PS 43:6

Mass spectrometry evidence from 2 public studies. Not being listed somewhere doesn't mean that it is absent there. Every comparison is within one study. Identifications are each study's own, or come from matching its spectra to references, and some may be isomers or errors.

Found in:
  skeletal muscle (Danio rerio)	1 study
  frontal cortex (Homo sapiens)	1 study

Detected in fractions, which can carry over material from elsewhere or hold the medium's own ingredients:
  frontal cortex, extracellular vesicles (Homo sapiens)	1 study